== Nrf2 (NFE2L2) knockdown versus control siRNA in the Triton-soluble proteome of human aortic endothelial cells ==

Primary human aortic endothelial cells were transfected with siRNA against NFE2L2 or with a non-targeting control siRNA. NFE2L2 encodes Nrf2, the transcription factor that drives the antioxidant and cytoprotective stress response and is held in check by Keap1. The study reports that Nrf2-deficient endothelial cells become prematurely senescent and accumulate protein aggregates. Contrary to the usual view, it finds that this depends on Keap1 rather than on loss of Nrf2 transcriptional activity, because cells expressing dominant-negative Nrf2 do not accumulate aggregates. The Triton X-100-soluble protein fraction was compared between the two groups.

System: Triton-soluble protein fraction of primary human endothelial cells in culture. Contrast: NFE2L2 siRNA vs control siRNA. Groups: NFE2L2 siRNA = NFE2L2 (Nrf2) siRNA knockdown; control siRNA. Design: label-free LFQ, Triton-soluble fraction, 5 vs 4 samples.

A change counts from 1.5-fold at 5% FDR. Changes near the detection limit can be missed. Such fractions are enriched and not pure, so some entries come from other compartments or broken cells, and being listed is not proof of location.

Of 502 proteins tested, 1 was higher and none lower in “NFE2L2 siRNA” than in “control siRNA”.

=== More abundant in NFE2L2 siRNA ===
* FN1 Fibronectin	3.8×, 5/5 agree

Fibronectin stands out and is higher after Nrf2 knockdown. Fibronectin is a matrix protein that senescent cells often secrete in larger amounts.